## Whole-larva proteome of Drosophila melanogaster mtDNA mutators rescued by heterozygous dilp1 loss versus mutators alone (1 to 221 of 443)

Larvae homozygous for the proofreading-deficient mtDNA polymerase allele (POLγ D263A) normally die at the third instar. Removing one copy of dilp1, which encodes one of the fly's insulin-like peptides, lets them survive. Whole third-instar larvae of these rescued mutators were compared with unrescued mutator larvae.

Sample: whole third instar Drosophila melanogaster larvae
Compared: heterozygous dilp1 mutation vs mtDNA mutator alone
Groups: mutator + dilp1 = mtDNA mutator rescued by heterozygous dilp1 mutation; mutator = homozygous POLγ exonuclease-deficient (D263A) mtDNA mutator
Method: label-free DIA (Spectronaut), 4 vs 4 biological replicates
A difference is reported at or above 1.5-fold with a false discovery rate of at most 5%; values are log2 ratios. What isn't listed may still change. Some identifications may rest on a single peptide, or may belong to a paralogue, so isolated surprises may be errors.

Of 5152 proteins tested, 259 were higher and 184 lower in “mutator + dilp1” than in “mutator”.

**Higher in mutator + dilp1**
Lipase (Dmel\CG2772): +2.6, 4/4 agree; chitinase (Cht4): +2.5, 4/4 agree; RE53819p (Dmel\CG18179): +2.5, 4/4 agree; alpha-glucosidase (Mal-A4): +2.4, 4/4 agree; Sphingomyelin phosphodiesterase (Dmel\CG15533): +2.4, 4/4 agree; Probable cytochrome P450 6d5 (Cyp6d5): +2.3, 4/4 agree; Maltase A3 (Mal-A3): +2.2, 4/4 agree; RE15531p (GCR11): +2.1, 4/4 agree; Alpha-amylase A (Amy-p): +2.1, 4/4 agree.
trypsin (SP82): +2.0, 3/3 agree; GH11066p (Dmel\CG10560): +2.0, 4/4 agree; ATP synthase subunit beta (ATPsynbetaL): +2.0, 4/4 agree; RE56633p (Dmel\CG6283): +2.0, 4/4 agree; Jonah 44E, isoform A (Jon44E): +2.0, 4/4 agree; Alpha-mannosidase (LManIII): +1.9, 4/4 agree; Maltase A2 (Mal-A2): +1.8, 4/4 agree; Niemann-Pick type C-2c (Npc2c): +1.8, 4/4 agree; Ribosomal protein (mRpL36): +1.7, 4/4 agree.
FI02050p (ninaD): +1.7, 4/4 agree; Blanks (blanks): +1.7, 4/4 agree; GEO10196p1 (Dmel\CG17776): +1.6, 4/4 agree; Dual specificity calcium/calmodulin-dependent 3',5'-cyclic nucleotide phosphodiesterase 1 (Pde1c): +1.6, 4/4 agree; Alpha-mannosidase (LManIV): +1.6, 4/4 agree; LD34157p (Dmel\CG10184): +1.6, 4/4 agree; Peptidase S1 domain-containing protein (Dmel\CG31267): +1.6, 4/4 agree; CG33306 protein (DS00941.11): +1.5, 4/4 agree; Serine protease 1 (Jon99Cii/Jon99Ciii): +1.5, 4/4 agree.
Elevated during infection (edin): +1.5, 4/4 agree; RE12806p (SmydA-3): +1.5, 4/4 agree; FI01427p (Dmel\CG14500): +1.5, 4/4 agree; Alkaline phosphatase (Alp5): +1.5, 4/4 agree; Chitinase 9 (Cht9): +1.4, 4/4 agree; Mitochondrial ribosomal protein L2 (mRpL2): +1.4, 4/4 agree; GH25466p (Dmel\CG7724): +1.4, 4/4 agree; Probable cytochrome P450 309a1 (Cyp309a1): +1.4, 4/4 agree; Maternal protein exuperantia (exu): +1.4, 4/4 agree.
Small ribosomal subunit protein mS25 (mRpS25): +1.4, 4/4 agree; NADP-retinol dehydrogenase (Dmel\CG2065): +1.4, 4/4 agree; Small ribosomal subunit protein bS16m (mRpS16): +1.4, 4/4 agree; CHK kinase-like domain-containing protein (Dmel\CG10559): +1.4, 4/4 agree; Mitochondrial pyruvate carrier (Mpc2b): +1.4, 4/4 agree; Alkaline phosphatase (Alp6): +1.4, 4/4 agree; Acyl-CoA binding protein 5 (Acbp5): +1.4, 4/4 agree; Probable cytochrome P450 305a1 (Cyp305a1): +1.3, 4/4 agree; Glucosylceramidase (Gba1a): +1.3, 4/4 agree.
LP09593p (Dmel\CG8664): +1.3, 4/4 agree; Cytochrome P450 9b2 (Cyp9b2): +1.3, 4/4 agree; Ornithine decarboxylase antizyme (Oda): +1.3, 4/4 agree; Cytochrome P450 6a2 (Cyp6a2): +1.3, 4/4 agree; UDP-glycosyltransferase family 37 member A3 (Ugt37A3): +1.3, 4/4 agree; IP09645p (Dmel\CG17855): +1.3, 4/4 agree; RE67967p (CG13705-PA): +1.3, 4/4 agree; Uncharacterized protein, isoform B (Dmel\CG7460): +1.2, 4/4 agree; Uncharacterized protein (BG:DS00941.15): +1.2, 4/4 agree.
Cytochrome b5-related protein (Cyt-b5-r): +1.2, 4/4 agree; Uricase (Uro): +1.2, 4/4 agree; Peroxisomal targeting signal 1 receptor (Pex5): +1.2, 4/4 agree; Holocytochrome c-type synthase (Cchl): +1.2, 4/4 agree; CHK kinase-like domain-containing protein (CG13665): +1.2, 4/4 agree; Glutathione S transferase D10, isoform A (GstD10): +1.2, 4/4 agree; Acyltransferase (Dmel\CG1941): +1.2, 4/4 agree; Large ribosomal subunit protein uL11m (mRpL11): +1.2, 4/4 agree; Glutathione S-transferase D2 (GstD2): +1.2, 4/4 agree.
Uncharacterized protein, isoform A (Dmel\CG5084): +1.2, 4/4 agree; 5-hydroxyisourate hydrolase (anon-AE003828.1): +1.2, 4/4 agree; Peptidase S1 domain-containing protein (Dmel\CG17477): +1.2, 4/4 agree; Uncharacterized protein (Dmel\CG10597): +1.2, 4/4 agree; Tetratricopeptide repeat protein 36 homolog (CG14105): +1.2, 4/4 agree; GH28833p (CG2640): +1.1, 4/4 agree; Fatty acyl-CoA reductase (Dmel\CG1441): +1.1, 4/4 agree; UDP-glycosyltransferase family 37 member A2 (Ugt37A2): +1.1, 4/4 agree; NADP-retinol dehydrogenase (Dmel\CG30495): +1.1, 4/4 agree.
Probable cytochrome P450 6a21 (Cyp6a21): +1.1, 4/4 agree; Glutathione S-transferase D5 (GstD5): +1.1, 4/4 agree; IP11858p (Dmel\CG13659): +1.1, 4/4 agree; RE03989p (Dmel\CG6830): +1.1, 4/4 agree; Carboxylic ester hydrolase (Dmel\CG3841): +1.1, 4/4 agree; Acyl-coenzyme A oxidase (Acox57D-p): +1.1, 4/4 agree; GEO02601p1 (EG:63B12.11): +1.1, 4/4 agree; pH-sensitive chloride channel 2 (SecCl): +1.1, 4/4 agree; FI19428p1 (salt): +1.1, 4/4 agree.
Acyl-CoA binding protein 3, isoform A (Acbp3): +1.1, 4/4 agree; Chitin deacetylase-like 4 (Cda4): +1.1, 4/4 agree; Uncharacterized protein (Dmel\CG5376): +1.1, 4/4 agree; Alpha-mannosidase (LManVI): +1.1, 4/4 agree; FI05338p (Dmel\CG33116): +1.0, 4/4 agree; RH22417p (Dmel\CG11158): +1.0, 4/4 agree; AarF domain containing kinase 5, isoform A (Adck5): +1.0, 4/4 agree; RE74917p (tobi): +1.0, 4/4 agree; Derlin (Der-2): +1.0, 4/4 agree.
Uncharacterized protein (Dmel\CG9993): +1.0, 4/4 agree; Acyl-CoA binding protein 6, isoform A (Acbp6): +1.0, 4/4 agree; FI03450p (serp): +1.0, 4/4 agree; IP17226p (Dmel\CG34316): +1.0, 4/4 agree; Glutathione S-transferase D6 (GstD6): +1.0, 4/4 agree; Large ribosomal subunit protein bL34m (mRpL34): +1.0, 4/4 agree; FXNA-like protease (Dmel\CG13160): +1.0, 4/4 agree; Peptidase S1 domain-containing protein (Dmel\CG18180): +1.0, 4/4 agree; Large ribosomal subunit protein bL17m (mRpL17): +1.0, 4/4 agree.
Probable cytochrome P450 6w1 (Cyp6w1): +1.0, 4/4 agree; IP12282p (CG13657): +1.0, 4/4 agree; lysoplasmalogenase (Dmel\CG7582): +1.0, 4/4 agree; GH11762p (Dmel\CG9512): +1.0, 4/4 agree; UDP-glycosyltransferase family 37 member C2, isoform A (Ugt37C2): +1.0, 4/4 agree; Zinc carboxypeptidase A 1 (CG17633): +1.0, 4/4 agree; Probable cytochrome P450 6a18 (Cyp6a18): +1.0, 4/4 agree; Uncharacterized protein, isoform E (Dmel\CG34310): +1.0, 4/4 agree; Neutral ceramidase (CDase): +1.0, 4/4 agree.
Large ribosomal subunit protein mL64 (CRIF): +1.0, 4/4 agree; Copper transport protein (Ctr1A): +1.0, 4/4 agree.

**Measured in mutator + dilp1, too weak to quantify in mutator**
ditrans,polycis-polyprenyl diphosphate synthase [(2E,6E)-farnesyldiphosphate specific] (Tango14): 4/4 replicates; FI24011p1 (Dmel\CG7458): 4/4 replicates.

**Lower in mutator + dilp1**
LP17541p (Dmel\CG3108): -3.4, 4/4 agree; Protein takeout (Dmel\CG11854): -3.3, 4/4 agree; HDC14126 (Dmel\CG33333): -2.5, 2/2 agree; Carboxylic ester hydrolase (GH05741): -2.4, 4/4 agree; Materazzi (mat): -2.0, 4/4 agree; Protein amalgam (Ama): -2.0, 4/4 agree; GEO12066p1 (Gbp1): -2.0, 4/4 agree; L-dopachrome tautomerase yellow-f (yellow-f): -1.9, 4/4 agree; 205 kDa microtubule-associated protein (Map205): -1.8, 4/4 agree; Heat shock protein 67B1 (Hsp67Ba): -1.8, 2/2 agree; Hemolectin, isoform A (Hml): -1.8, 4/4 agree; Cyclic GMP-AMP synthase-like protein (CG7194): -1.7, 4/4 agree; Kelch-like protein diablo (Dmel\CG17754): -1.7, 3/3 agree; Heat shock protein 27 (Hsp27): -1.7, 4/4 agree; FI16906p1 (Dmel\CG13177): -1.7, 4/4 agree; LD43171p (Dmel\CG32564): -1.7, 4/4 agree; MIP12608p (Dmel\CG43402): -1.6, 3/3 agree; Uncharacterized protein, isoform C (CG14308): -1.6, 2/2 agree; GEO09033p1 (BcDNA:LP01642): -1.5, 4/4 agree; FI01864p (CG33295): -1.5, 4/4 agree; CHK kinase-like domain-containing protein (Dmel\CG13658): -1.4, 4/4 agree; Cellular repressor of E1A-stimulated genes, isoform A (CREG): -1.4, 4/4 agree; Shavenoid, isoform C (sha): -1.4, 4/4 agree; IP11926p (Dmel\CG11893): -1.4, 4/4 agree; Terribly reduced optic lobes, isoform AU (trol): -1.4, 4/4 agree; Serine protease inhibitor 42Dd (Spn42Dd): -1.3, 4/4 agree; Tubulin beta chain (betaTub60D): -1.3, 4/4 agree.
ATP-dependent DNA helicase 2 subunit 1 (Irbp): -1.3, 3/3 agree; Phenoloxidase-activating factor 2 (l(2)k05911): -1.3, 3/3 agree; U3 small nucleolar RNA-associated protein 15 homolog (Dmel\CG3071): -1.3, 4/4 agree; GH22994p (CT28495): -1.3, 4/4 agree; Down syndrome cell adhesion molecule 1, isoform AR (Dscam1): -1.2, 4/4 agree; Collagen alpha-1(IV) chain (Col4a1): -1.2, 4/4 agree; RE01730p (Swim): -1.2, 4/4 agree; FI07663p (tex): -1.2, 3/3 agree; GH09123p (Dmel\CG3987): -1.2, 4/4 agree; Failed axon connections (fax): -1.2, 4/4 agree; LD23434p (Ccdc6): -1.2, 4/4 agree; Probable chitinase 10 (Cht10): -1.2, 4/4 agree; Peptidase S1 domain-containing protein (HDC06631): -1.2, 4/4 agree; Aminopeptidase (Dmel\CG11951): -1.2, 4/4 agree; Bifunctional purine biosynthesis protein ATIC (BEST:GH11240): -1.2, 4/4 agree; Narrow, isoform E (nw): -1.2, 4/4 agree; RH49821p (yellow-d2): -1.2, 4/4 agree; Microtubule-associated protein Jupiter (Jupiter): -1.1, 4/4 agree; ATP-dependent DNA helicase II subunit 2 (Ku80): -1.1, 4/4 agree; GH04692p (CG13013): -1.1, 3/3 agree; RE26528p (BcDNA:RE26528): -1.1, 4/4 agree; Crammer (cer): -1.1, 4/4 agree; A-kinase anchor protein 200 (Akap200): -1.1, 4/4 agree; Beta-glucuronidase (betaGlu): -1.1, 4/4 agree; Palmitoyl-protein thioesterase 1 (Ppt1): -1.1, 4/4 agree; Gamma-tubulin complex component (Grip84): -1.1, 4/4 agree; Importin subunit alpha (Pen): -1.1, 4/4 agree.
EG:103B4.3 protein (Mct1): -1.1, 4/4 agree; FI17510p1 (Dmel\CG9917): -1.0, 4/4 agree; CHK domain ov2 (CHKov2): -1.0, 4/4 agree; alkaline phosphatase (Alp1): -1.0, 4/4 agree; Protein spinster (spin): -1.0, 4/4 agree; FI06015p (r-cup): -1.0, 4/4 agree; GEO07736p1 (Dmel\CG4962): -1.0, 4/4 agree; Trifunctional purine biosynthetic protein adenosine-3 (Gart): -1.0, 4/4 agree; Mucin 26B (Muc26B): -1.0, 4/4 agree; Neurotactin (Nrt): -1.0, 4/4 agree; Nimrod C1, isoform A (NimC1): -1.0, 4/4 agree; MIP13653p (Dmel\CG14752): -1.0, 4/4 agree; Vacuolar protein sorting 15, isoform C (Vps15): -1.0, 4/4 agree; Uncharacterized protein, isoform E (Dmel\CG18135): -1.0, 4/4 agree; FI02011p (Dmel\CG7800): -1.0, 4/4 agree; 825-Oak (825-Oak): -1.0, 4/4 agree; Protein singed (sn): -1.0, 4/4 agree; GH18955p (BcDNA:GH18955): -0.9, 4/4 agree; NPC intracellular cholesterol transporter 2 homolog a (Npc2a): -0.9, 4/4 agree; Cuticular protein 12A (Cpr12A): -0.9, 4/4 agree; Cathepsin F (CtsF): -0.9, 4/4 agree; Annexin B11 (AnxB11): -0.9, 4/4 agree; Uncharacterized protein (Dmel\CG14258): -0.9, 4/4 agree; UBX domain-containing protein 6 (amls): -0.9, 4/4 agree; IP16508p (Dmel\CG10799): -0.9, 4/4 agree; GEO09638p1 (Dmel\CG12519): -0.9, 4/4 agree; Cuticular protein 64Ad (Cpr64Ad): -0.9, 4/4 agree.
Delta-1-pyrroline-5-carboxylate synthase (P5CS): -0.9, 4/4 agree; GH27479p (Tsp): -0.9, 4/4 agree; N-sulfoglucosamine sulfohydrolase (Sgsh): -0.9, 4/4 agree; Drosophila melanogaster dromepin-6 mRNA (Dmel\CG32695): -0.9, 4/4 agree; Midkine and pleiotrophin 2, isoform D (miple2): -0.9, 4/4 agree; GEO07195p1 (Dmel\CG13117): -0.9, 4/4 agree; Uncharacterized protein, isoform C (CG15785): -0.9, 4/4 agree; Ccp84Ag (Ccp84Ag): -0.9, 4/4 agree; Viking, isoform A (vkg): -0.9, 4/4 agree; AP complex subunit sigma (AP-2sigma): -0.9, 4/4 agree; Glucose dehydrogenase [FAD, quinone] (Gld): -0.8, 4/4 agree; COMM domain-containing protein 3 (Dmel\CG12106): -0.8, 4/4 agree; Cuticle protein 16.5 (Dmel\CG13047): -0.8, 4/4 agree; LD28119p (Dmel\CG10898): -0.8, 4/4 agree; Bifunctional phosphoribosylaminoimidazole carboxylase/phosphoribosylaminoimidazole succinocarboxamide synthetase (Paics): -0.8, 4/4 agree; Calsyntenin-1 (Cals): -0.8, 4/4 agree; LP24295p (Dmel\CG6933): -0.8, 4/4 agree; GH01093p (sals): -0.8, 4/4 agree; GH27759p (Dmel\CG1136): -0.8, 4/4 agree; FI20146p1 (Dme_CG7627): -0.8, 4/4 agree; Transcription initiation factor IIA subunit 1 (TfIIA-L): -0.8, 4/4 agree; Amino acid transporter (Eaat1): -0.8, 4/4 agree; Transcription activator GAGA (Trl): -0.8, 4/4 agree; Sulfhydryl oxidase (Qsox2): -0.8, 4/4 agree; Integrator complex subunit 3 (IntS3): -0.8, 3/3 agree; Lysosomal Pro-X carboxypeptidase (38C.55): -0.8, 4/4 agree; Carboxylic ester hydrolase (Dmel\CG6414): -0.8, 4/4 agree.
U6 snRNA-associated Sm-like protein LSm4 (CG5356): -0.8, 4/4 agree.

The rise centres on digestive enzymes: maltases, alpha-amylase, Jonah serine proteases, the lipase CG2772 and several alpha-mannosidases. Several mitochondrial ribosomal proteins also increase. Hemolectin, Hsp27, Hsp67Ba and the takeout-family protein CG11854 decrease. Much of this pattern is shared by mutators rescued through other genes, so it is not specific to dilp1.